**Y37D8A.2 – Putative phospholipase B-like 1, Caenorhabditis elegans**

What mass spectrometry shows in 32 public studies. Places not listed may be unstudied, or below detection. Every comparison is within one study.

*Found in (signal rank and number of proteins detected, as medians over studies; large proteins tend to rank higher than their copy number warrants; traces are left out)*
adult: no. 14 of 56 (1 study)
young adult: no. 720 of 4900 (3 studies, 560 to 1000)
embryo: no. 560 of 1900 (1 study)
dauer larva: no. 720 of 3100 (1 study)
whole organism: no. 800 of 3800 (7 studies, 360 to 1000)
intestine: no. 650 of 2100 (1 study)
whole body: no. 1000 of 4900 (10 studies, middle half 680 to 1300)
whole animal: no. 1000 of 4700 (4 studies, 660 to 1600)
larva: no. 940 of 3300 (1 study)
L4 larva: no. 1300 of 6000 (1 study)
whole worm: no. 680 of 1400 (1 study)
adult worm: no. 1300 of 2100 (1 study)
gonad: no. 1500 of 2500 (1 study)

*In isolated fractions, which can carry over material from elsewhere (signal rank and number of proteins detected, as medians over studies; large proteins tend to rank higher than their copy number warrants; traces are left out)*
whole-animal lysate, soluble fraction: no. 340 of 4000 (1 study)
L4 larva, mitochondria: no. 530 of 5900 (1 study)
whole animal, polysomes: no. 630 of 2900 (1 study)
whole animal, insoluble fraction: no. 1000 of 3900 (1 study)

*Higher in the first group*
single whole adult Caenorhabditis elegans worms; adult day 10 vs adult day 1: 7.6× (n=10)
single whole adult Caenorhabditis elegans worms; adult day 5 vs adult day 1: 6.3× (n=11)
insoluble protein aggregates from Caenorhabditis elegans; day 6 vs day 0, wild type: 4.8× (n=3)
insoluble fraction of lysate from non-synchronized hsp-17 deletion Caenorhabditis elegans heated at 37 °C; added Sip1 vs no added chaperone: 1.7× (n=4)
whole adult C. elegans worms; day 5 vs day 1 of adulthood, wild type: 2.2× (n=4)
whole adult C. elegans worms; day 15 vs day 1 of adulthood, wild type: 1.9× (n=4)
whole adult C. elegans worms; daf-2(e1370) vs wild type, both at day 15 of adulthood: 1.6× (n=4)
whole adult Caenorhabditis elegans worms fed E. coli HT115; adult day 12 vs adult day 2, both control RNAi: 3.7× (n=5)

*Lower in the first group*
whole adult Caenorhabditis elegans worms fed E. coli HT115; ncl-1 RNAi vs control RNAi at adult day 6: 1.5× (n=5)
whole adult Caenorhabditis elegans worms fed E. coli HT115; ncl-1 RNAi vs control RNAi at adult day 12: 1.5× (n=5)
whole 4-day-old adult Caenorhabditis elegans EG1285 unc-47p::GFP GABAergic reporter worms; 200 µg/mL silica nanoparticles vs water mock control: 1.7× (n=6)

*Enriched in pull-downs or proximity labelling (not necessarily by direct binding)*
immunoprecipitates from embryonic extract of Caenorhabditis elegans expressing GFP-tagged SNA-1; GFP-SNA-1 anti-GFP pull-down vs control beads: quantified only in SNA-1 pull-down (n=3)

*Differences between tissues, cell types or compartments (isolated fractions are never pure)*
Caenorhabditis elegans; gonad vs intestine, single-worm tissue: 5× lower (n=6)
Caenorhabditis elegans; gonad vs intestine, tissue pooled from five worms: 7.9× lower (n=4)
Caenorhabditis elegans; gonad vs intestine: 10× lower (n=3)